Title: Drosophila melanogaster Sulfhydryl oxidase (Qsox1)

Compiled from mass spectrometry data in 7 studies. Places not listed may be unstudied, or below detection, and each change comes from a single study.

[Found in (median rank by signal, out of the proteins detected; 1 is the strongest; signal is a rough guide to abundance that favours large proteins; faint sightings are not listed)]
  prepupa — rank 1400 of 6900 (1 study)
  testis — rank 1800 of 5700 (1 study)
  larva — rank 1900 of 5100 (2 studies, 1600 to 2200)
  head — rank 2100 of 5100 (2 studies, 1900 to 2200)

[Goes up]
  dissected guts of adult female Drosophila melanogaster | P. entomophila infection (16 h) vs uninfected | 1.5x (n=5)
  indirect flight muscles of adult Drosophila melanogaster | salm knockdown vs wild type | 3x (n=2)
  Drosophila melanogaster prepupae | Lsp2 knockdown vs control | 1.5x (n=6)

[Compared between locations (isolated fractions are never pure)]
  Drosophila melanogaster | jump muscle vs flight muscle | 2.2x higher (n=2)